== Hist3h2bb, Histone H2B in Rattus norvegicus [D3ZNZ9] ==

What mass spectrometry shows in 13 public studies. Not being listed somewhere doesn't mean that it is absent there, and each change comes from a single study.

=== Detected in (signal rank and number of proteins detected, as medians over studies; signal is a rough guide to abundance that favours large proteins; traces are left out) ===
* INS-1 cells [#760 of 5000 (1 study)]
* oligodendrocyte precursor cells [#630 of 3400 (1 study)]
* cardiomyocytes [#820 of 5500 (1 study)]
* R28 cells [#1100 of 4200 (1 study)]
* nucleus accumbens [#1300 of 4600 (1 study)]
* cortical neurons [#1400 of 4700 (1 study)]
* medial amygdala [#2100 of 4500 (1 study)]
* heart [#2900 of 6700 (1 study)]
* frontal cortex [#3200 of 6700 (1 study)]
* hippocampus [#3600 of 7300 (2 studies, 2900 to 4200)]

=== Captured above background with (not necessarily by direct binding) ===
* RFP-Trap pull-downs from neonatal rat ventricular myocytes; PDE3A1-mCherry pull-down vs mCherry alone: 4.5x (n=3)

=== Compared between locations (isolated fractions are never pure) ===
* femoral bone tissue of rats; defect callus with scaffold vs contralateral bone, non-diabetic rats, 21 days: 2x lower (n=4)
* femoral bone tissue of rats; defect callus with scaffold vs contralateral bone, diabetic rats, 21 days: 1.6x lower (n=4)